## Putative exonuclease (SAUSA300_1970) in Staphylococcus aureus [A0A0H2XFR8]

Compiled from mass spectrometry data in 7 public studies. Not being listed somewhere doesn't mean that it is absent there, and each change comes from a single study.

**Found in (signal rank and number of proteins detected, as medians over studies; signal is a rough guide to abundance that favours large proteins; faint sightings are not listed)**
- cultured cells | no. 610 of 1400 (7 studies, 300 to 680)

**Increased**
- Staphylococcus aureus JE2 (MRSA) cultures grown on agar | growth in milk vs growth on bovine serum | 5-fold (n=5)

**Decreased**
- Staphylococcus aureus USA300 LAC wild-type cells grown in TSB | 500 µM 2,2-dipyridyl (6 h) vs untreated | 1.9-fold (n=3)
- Staphylococcus aureus USA300 Lac (JE2) cells | 6 µM L15 (5 h) vs DMSO | 2-fold (n=4)
- Staphylococcus aureus USA300 JE2 cultures in BHI broth | cefazolin (16 µg/mL) vs untreated | 2.2-fold (n=3)
- Staphylococcus aureus JE2 (MRSA) cultures grown on agar | growth on bovine serum vs growth on BHI | 3.7-fold (n=5)